== Hippocalcin-like protein 1 (HPCAL1) in Sus scrofa ==

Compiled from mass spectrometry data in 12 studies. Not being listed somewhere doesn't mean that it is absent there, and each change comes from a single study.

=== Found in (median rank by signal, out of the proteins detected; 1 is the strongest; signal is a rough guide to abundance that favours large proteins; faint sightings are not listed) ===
cerebral cortex [no. 720 of 4600 (1 study)]
cecum [no. 1000 of 3500 (1 study)]
caudate nucleus [no. 1400 of 5100 (1 study)]
blood plasma [no. 620 of 1000 (1 study)]
proximal colon [no. 1200 of 3500 (1 study)]
lung [no. 1400 of 4600 (1 study)]
distal colon [no. 1200 of 3200 (1 study)]
stomach pylorus [no. 1300 of 3000 (1 study)]
pancreatic ductal organoids [no. 2200 of 8300 (1 study)]
endometrium [no. 2100 of 5100 (1 study)]
stomach fundus [no. 1500 of 2400 (1 study)]
lung upper lobe [no. 1800 of 2900 (1 study)]
lung [no. 2700 of 6100 (1 study)]
duodenum [no. 2200 of 3500 (1 study)]
lung lower lobe [no. 2100 of 3200 (1 study)]
pancreas [no. 3200 of 6500 (2 studies, 3000 to 3400)]
liver [no. 3800 of 5600 (1 study)]

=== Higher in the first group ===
240 days vs 60 days of age, in backfat of Ningxiang barrow pigs: 1.6x (n=3)